# PSMC6 (Proteasome 26S subunit, ATPase 6) in Macaca fascicularis

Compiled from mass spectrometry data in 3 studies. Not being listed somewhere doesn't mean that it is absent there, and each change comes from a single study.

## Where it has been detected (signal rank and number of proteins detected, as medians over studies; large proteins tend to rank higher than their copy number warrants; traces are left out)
- cerebral cortex [no. 1400 of 5300 (1 study)]
- spinal cord [no. 1600 of 5200 (1 study)]
- liver [no. 1500 of 4300 (1 study)]

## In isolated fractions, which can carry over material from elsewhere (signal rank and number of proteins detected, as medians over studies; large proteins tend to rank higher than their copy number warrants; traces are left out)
- cerebral cortex, synaptosomes [no. 1100 of 7900 (1 study)]